Title: BT_3998 (GTP pyrophosphokinase), Bacteroides thetaiotaomicron

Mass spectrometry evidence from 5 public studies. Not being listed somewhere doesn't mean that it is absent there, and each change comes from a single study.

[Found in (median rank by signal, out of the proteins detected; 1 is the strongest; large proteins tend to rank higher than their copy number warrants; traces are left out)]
cultured cells  no. 890 of 1900 (4 studies, 760 to 970)
cultured cells (Bacteroides thetaiotaomicron with Agathobacter rectalis)  no. 920 of 2000 (1 study)

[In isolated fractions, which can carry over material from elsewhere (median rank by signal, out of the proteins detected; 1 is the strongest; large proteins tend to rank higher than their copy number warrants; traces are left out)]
cultured cells, membranes  no. 210 of 3200 (1 study)

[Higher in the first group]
Bacteroides thetaiotaomicron VPI-5482 cultures in minimal medium | mucin vs glucose as sole carbon source | 1.7-fold (n=3)
Bacteroides thetaiotaomicron VPI-5482 cultures in minimal medium | soy protein vs glucose as sole carbon source | 1.8-fold (n=3)

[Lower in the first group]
whole cells of Bacteroides thetaiotaomicron VPI-5482 | ppGpp0 in rokA deletion vs rokA deletion alone | 22-fold (n=5)
whole cells of Bacteroides thetaiotaomicron VPI-5482 | rokA deletion in ppGpp0 background vs ppGpp0 alone | 6.5-fold (n=6)